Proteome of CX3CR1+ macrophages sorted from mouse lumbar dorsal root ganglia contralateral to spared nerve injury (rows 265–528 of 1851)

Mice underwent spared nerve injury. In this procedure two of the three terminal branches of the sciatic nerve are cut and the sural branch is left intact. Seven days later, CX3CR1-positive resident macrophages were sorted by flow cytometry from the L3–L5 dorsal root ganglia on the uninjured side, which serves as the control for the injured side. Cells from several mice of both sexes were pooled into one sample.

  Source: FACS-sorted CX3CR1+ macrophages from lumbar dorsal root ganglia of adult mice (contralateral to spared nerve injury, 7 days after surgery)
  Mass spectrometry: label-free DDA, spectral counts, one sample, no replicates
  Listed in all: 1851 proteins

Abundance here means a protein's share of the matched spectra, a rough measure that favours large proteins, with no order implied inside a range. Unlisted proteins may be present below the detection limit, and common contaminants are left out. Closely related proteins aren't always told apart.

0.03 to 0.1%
Abca9 (ATP-binding cassette sub-family A member 9); Abhd12 (Lysophosphatidylserine lipase ABHD12); Acaa2 (3-ketoacyl-CoA thiolase, mitochondrial); Acad9 (Complex I assembly factor ACAD9, mitochondrial); Acadl (Long-chain specific acyl-CoA dehydrogenase, mitochondrial); Acadvl (Very long-chain specific acyl-CoA dehydrogenase, mitochondrial); Acin1 (Apoptotic chromatin condensation inducer in the nucleus); Acsl1 (Long-chain-fatty-acid--CoA ligase 1); Adss1 (Adenylosuccinate synthetase isozyme 1); Aif1 (Allograft inflammatory factor 1); Ak3 (GTP:AMP phosphotransferase AK3, mitochondrial); Akr1b1 (Aldo-keto reductase family 1 member B1); Alb (Albumin); Aldh3a2 (Aldehyde dehydrogenase family 3 member A2); Alox5 (Polyunsaturated fatty acid 5-lipoxygenase); Alyref (THO complex subunit 4).
Anxa1 (Annexin A1); Anxa4 (Annexin A4); Ap2b1 (AP-2 complex subunit beta); Ap2m1 (AP-2 complex subunit mu); Api5 (Apoptosis inhibitor 5); Apoe (Apolipoprotein E); Arhgap45 (Rho GTPase-activating protein 45); Arhgdib (Rho GDP-dissociation inhibitor 2); Arhgef1 (Rho guanine nucleotide exchange factor 1); Arl8b (ADP-ribosylation factor-like protein 8B); Arpc3 (Actin-related protein 2/3 complex subunit 3); Arpc4 (Actin-related protein 2/3 complex subunit 4); Arpc5 (Actin-related protein 2/3 complex subunit 5); Arrb1 (Beta-arrestin-1); Atp2a2 (Sarcoplasmic/endoplasmic reticulum calcium ATPase 2); Atp5f1c (ATP synthase F(1) complex subunit gamma, mitochondrial).
Atp5pd (ATP synthase peripheral stalk subunit d, mitochondrial); Atp6v0a1 (V-type proton ATPase 116 kDa subunit a 1); Bin2 (Bridging integrator 2); Blvra (Biliverdin reductase A); Blvrb (Flavin reductase (NADPH)); Calu (Calumenin); Cand1 (Cullin-associated NEDD8-dissociated protein 1); Capzb (F-actin-capping protein subunit beta); Cbr1 (Carbonyl reductase [NADPH] 1); Ccar1 (Cell division cycle and apoptosis regulator protein 1); Ccdc22 (Coiled-coil domain-containing protein 22); Ccdc93 (Coiled-coil domain-containing protein 93); Cct5 (T-complex protein 1 subunit epsilon); Cct7 (T-complex protein 1 subunit eta); Cd180 (CD180 antigen); Cd2ap (CD2-associated protein).
Cfl1 (Cofilin-1); Ckap4 (Cytoskeleton-associated protein 4); Clint1 (Clathrin interactor 1); Clta (Clathrin light chain A); Copb1 (Coatomer subunit beta); Cotl1 (Coactosin-like protein); Cox4i1 (Cytochrome c oxidase subunit 4 isoform 1, mitochondrial); Cryl1 (Lambda-crystallin homolog); Cs (Citrate synthase, mitochondrial); Csk (Tyrosine-protein kinase CSK); Ctnnd1 (Catenin delta-1); Cyb5r3 (NADH-cytochrome b5 reductase 3); Dbnl (Drebrin-like protein); Dcps (m7GpppX diphosphatase); Dctn2 (Dynactin subunit 2); Ddx17 (Probable ATP-dependent RNA helicase DDX17).
Ddx21 (Nucleolar RNA helicase 2); Ddx46 (Probable ATP-dependent RNA helicase DDX46); Dld (Dihydrolipoyl dehydrogenase, mitochondrial); Dock10 (Dedicator of cytokinesis protein 10); Eef1g (Elongation factor 1-gamma); Eif2s3x (Eukaryotic translation initiation factor 2 subunit 3, X-linked); Eif3b (Eukaryotic translation initiation factor 3 subunit B); Eif3c (Eukaryotic translation initiation factor 3 subunit C); Eif3l (Eukaryotic translation initiation factor 3 subunit L); Eif4a3 (Eukaryotic initiation factor 4A-III); Elmo1 (Engulfment and cell motility protein 1); Epb41l2 (Band 4.1-like protein 2); Ephx1 (Epoxide hydrolase 1); Erp29 (Endoplasmic reticulum resident protein 29); Etfa (Electron transfer flavoprotein subunit alpha, mitochondrial); Etfb (Electron transfer flavoprotein subunit beta).
Fbl (rRNA 2'-O-methyltransferase fibrillarin); Fcgr1 (High affinity immunoglobulin gamma Fc receptor I); Fgd2 (FYVE, RhoGEF and PH domain-containing protein 2); Fh (Fumarate hydratase, mitochondrial); Fkbp15 (FK506-binding protein 15); Fnbp1 (Formin-binding protein 1); Gatm (Glycine amidinotransferase, mitochondrial); Glod4 (Glyoxalase domain-containing protein 4); Gmip (GEM-interacting protein); Gnpda1 (Glucosamine-6-phosphate deaminase 1); Got1 (Aspartate aminotransferase, cytoplasmic); Got2 (Aspartate aminotransferase, mitochondrial); Gpx1 (Glutathione peroxidase 1); Gstm1 (Glutathione S-transferase Mu 1); Gusb (Beta-glucuronidase); H1-1 (Histone H1.1).
H1-5 (Histone H1.5); H2-Aa (H-2 class II histocompatibility antigen, A-B alpha chain); H2-Ab1 (H-2 class II histocompatibility antigen, A beta chain); H2-D1 (H-2 class I histocompatibility antigen, D-B alpha chain); Hars1 (Histidine--tRNA ligase, cytoplasmic); Hcfc1 (Host cell factor 1); Hdac1 (Histone deacetylase 1); Hdgf (Hepatoma-derived growth factor); Hk1 (Hexokinase-1); Hk2 (Hexokinase-2); Hnrnpab (Heterogeneous nuclear ribonucleoprotein A/B); Hnrnpf (Heterogeneous nuclear ribonucleoprotein F); Hnrnph1 (Heterogeneous nuclear ribonucleoprotein H); Hnrnpr (Heterogeneous nuclear ribonucleoprotein Q); Hsd17b11 (Estradiol 17-beta-dehydrogenase 11); Hsd17b4 (Peroxisomal multifunctional enzyme type 2).
Hyou1 (Hypoxia up-regulated protein 1); Iars1 (Isoleucine--tRNA ligase, cytoplasmic); Idh1 (Isocitrate dehydrogenase [NADP] cytoplasmic); Idh3a (Isocitrate dehydrogenase [NAD] subunit alpha, mitochondrial); Il16 (Pro-interleukin-16); Itgav (Integrin alpha-V); Itgb2 (Integrin beta-2); Ivd (Isovaleryl-CoA dehydrogenase, mitochondrial); Jup (Junction plakoglobin); Kctd12 (BTB/POZ domain-containing protein KCTD12); Kpnb1 (Importin subunit beta-1); Lnpep (Leucyl-cystinyl aminopeptidase); Lsp1 (Lymphocyte-specific protein 1); Lta4h (Leukotriene A-4 hydrolase); Man2b1 (Lysosomal alpha-mannosidase); Man2b2 (Epididymis-specific alpha-mannosidase).
Maoa (Amine oxidase [flavin-containing] A); Mapk1 (Mitogen-activated protein kinase 1); Mapk14 (Mitogen-activated protein kinase 14); Mapk3 (Mitogen-activated protein kinase 3); Mdh2 (Malate dehydrogenase, mitochondrial); Mecp2 (Methyl-CpG-binding protein 2); Mogs (Mannosyl-oligosaccharide glucosidase); Mthfd1 (C-1-tetrahydrofolate synthase, cytoplasmic); Myl6 (Myosin light polypeptide 6); Myo1c (Unconventional myosin-Ic); Myo1f (Unconventional myosin-If); Myo5a (Unconventional myosin-Va); Nampt (Nicotinamide phosphoribosyltransferase); Napa (Alpha-soluble NSF attachment protein); Ncf1 (Neutrophil cytosol factor 1); Ncf2 (Neutrophil cytosol factor 2).
Ndufs1 (NADH-ubiquinone oxidoreductase 75 kDa subunit, mitochondrial); Nfkb1 (Nuclear factor NF-kappa-B p105 subunit); Nherf1 (Na(+)/H(+) exchange regulatory cofactor NHE-RF1); Nme2 (Nucleoside diphosphate kinase B); Nop56 (Nucleolar protein 56); Npepps (Puromycin-sensitive aminopeptidase); Npl (N-acetylneuraminate lyase); Opa1 (Dynamin-like GTPase OPA1, mitochondrial); Oxct1 (Succinyl-CoA:3-ketoacid coenzyme A transferase 1, mitochondrial); Pa2g4 (Proliferation-associated protein 2G4); Pcyox1 (Prenylcysteine oxidase 1); Pdxk (Pyridoxal kinase); Pfkl (ATP-dependent 6-phosphofructokinase, liver type); Pgm2 (Phosphopentomutase); Phb2 (Prohibitin-2); Plcg2 (1-phosphatidylinositol 4,5-bisphosphate phosphodiesterase gamma-2).
Plekho2 (Pleckstrin homology domain-containing family O member 2); Pml (Protein PML); Polr2a (DNA-directed RNA polymerase II subunit RPB1); Polr2b (DNA-directed RNA polymerase II subunit RPB2); Por (NADPH--cytochrome P450 reductase); Ppp2r1a (Serine/threonine-protein phosphatase 2A 65 kDa regulatory subunit A alpha isoform); Ppt1 (Palmitoyl-protein thioesterase 1); Prcp (Lysosomal Pro-X carboxypeptidase); Prdx3 (Thioredoxin-dependent peroxide reductase, mitochondrial); Prdx5 (Peroxiredoxin-5, mitochondrial); Prdx6 (Peroxiredoxin-6); Prkcd (Protein kinase C delta type); Psma1 (Proteasome subunit alpha type-1); Psma2 (Proteasome subunit alpha type-2); Psma3 (Proteasome subunit alpha type-3); Psma7 (Proteasome subunit alpha type-7).
Psmc2 (26S proteasome regulatory subunit 7); Psmc3 (26S proteasome regulatory subunit 6A); Psmc4 (26S proteasome regulatory subunit 6B); Psmc6 (26S proteasome regulatory subunit 10B); Psmd11 (26S proteasome non-ATPase regulatory subunit 11); Psmd3 (26S proteasome non-ATPase regulatory subunit 3); Psmd7 (26S proteasome non-ATPase regulatory subunit 7); Psme2 (Proteasome activator complex subunit 2); Pyhin1 (Pyrin and HIN domain-containing protein 1); Qars1 (Glutamine--tRNA ligase); Rab11b (Ras-related protein Rab-11B); Rab5c (Ras-related protein Rab-5C); Ran (GTP-binding nuclear protein Ran); Ranbp2 (E3 SUMO-protein ligase RanBP2); Rap1b (Ras-related protein Rap-1b); Rars1 (Arginine--tRNA ligase, cytoplasmic).
Rbmxl1 (RNA binding motif protein, X-linked-like-1); Rcc1 (Regulator of chromosome condensation); Rgs10 (Regulator of G-protein signaling 10); Rnh1 (Ribonuclease inhibitor); Rock2 (Rho-associated protein kinase 2); Rpl10a (Large ribosomal subunit protein uL1); Rpl17 (Large ribosomal subunit protein uL22); Rpl7 (Large ribosomal subunit protein uL30); Rpl9 (Large ribosomal subunit protein uL6); Rplp0 (Large ribosomal subunit protein uL10); Rplp2 (Large ribosomal subunit protein P2); Rpn2 (Dolichyl-diphosphooligosaccharide--protein glycosyltransferase subunit 2); Rps13 (Small ribosomal subunit protein uS15); Rps16 (Small ribosomal subunit protein uS9); Rps19 (Small ribosomal subunit protein eS19); Rps3a (Small ribosomal subunit protein eS1).
Rps4x (Small ribosomal subunit protein eS4); Rps6ka3 (Ribosomal protein S6 kinase alpha-3); Rpsa (Small ribosomal subunit protein uS2); Ruvbl1 (RuvB-like 1); Sae1 (SUMO-activating enzyme subunit 1); Scarb2 (Lysosome membrane protein 2); Septin2 (Septin-2); Septin7 (Septin-7); Sf3b2 (Splicing factor 3B subunit 2); Sfxn3 (Sideroflexin-3); Slc25a11 (Mitochondrial 2-oxoglutarate/malate carrier protein); Slc25a12 (Electrogenic aspartate/glutamate antiporter SLC25A12, mitochondrial); Slc25a4 (ADP/ATP translocase 1); Smarca5 (SWI/SNF-related matrix-associated actin-dependent regulator of chromatin subfamily A member 5); Smarcc2 (SWI/SNF complex subunit SMARCC2); Smchd1 (Structural maintenance of chromosomes flexible hinge domain-containing protein 1).
Snrnp70 (U1 small nuclear ribonucleoprotein 70 kDa); Snx1 (Sorting nexin-1); Snx3 (Sorting nexin-3); Snx6 (Sorting nexin-6); Sod1 (Superoxide dismutase [Cu-Zn]); Sqor (Sulfide:quinone oxidoreductase, mitochondrial); Srsf1 (Serine/arginine-rich splicing factor 1); Ssb (Lupus La protein homolog); Stk10 (Serine/threonine-protein kinase 10); Sts (Steryl-sulfatase); Stx7 (Syntaxin-7); Supt16h (FACT complex subunit SPT16); Swap70 (Switch-associated protein 70); Synj1 (Synaptojanin-1); Tardbp (TAR DNA-binding protein 43); Tcerg1 (Transcription elongation regulator 1).
Tcp1 (T-complex protein 1 subunit alpha); Tmed10 (Transmembrane emp24 domain-containing protein 10); Tmed9 (Transmembrane emp24 domain-containing protein 9); Tmx3 (Protein disulfide-isomerase TMX3); Tor1aip1 (Torsin-1A-interacting protein 1); Tpd52 (Tumor protein D52); Tpp2 (Tripeptidyl-peptidase 2); Tra2b (Transformer-2 protein homolog beta); Trim28 (Transcription intermediary factor 1-beta); Tufm (Elongation factor Tu, mitochondrial); Twf1 (Twinfilin-1); Twf2 (Twinfilin-2); Uap1l1 (UDP-N-acetylhexosamine pyrophosphorylase-like protein 1); Ubtf (Nucleolar transcription factor 1); Upf1 (Regulator of nonsense transcripts 1); Uqcrc1 (Cytochrome b-c1 complex subunit 1, mitochondrial).
Vav1 (Proto-oncogene vav); Vcl (Vinculin); Vdac2 (Non-selective voltage-gated ion channel VDAC2); Vdac3 (Non-selective voltage-gated ion channel VDAC3); Vps29 (Vacuolar protein sorting-associated protein 29); Washc2 (WASH complex subunit 2); Xdh (Xanthine dehydrogenase/oxidase); Ywhab (14-3-3 protein beta/alpha).